== imp3 (U3 small nucleolar ribonucleoprotein protein imp3) in Schizosaccharomyces pombe ==

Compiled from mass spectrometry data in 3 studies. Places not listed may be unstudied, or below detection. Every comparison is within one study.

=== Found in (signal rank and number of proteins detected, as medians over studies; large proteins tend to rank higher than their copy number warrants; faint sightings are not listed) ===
cultured cells | rank 1500 of 3000 (2 studies, 1400 to 1500)

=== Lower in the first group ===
phosphate-free medium for 4 h vs before starvation [Schizosaccharomyces pombe whole-cell lysates]: 1.5x
phosphate-free medium for 8 h vs before starvation [Schizosaccharomyces pombe whole-cell lysates]: 1.9x
phosphate-free medium for 12 h vs before starvation [Schizosaccharomyces pombe whole-cell lysates]: 2x
phosphate-free medium for 24 h vs before starvation [Schizosaccharomyces pombe whole-cell lysates]: 2.3x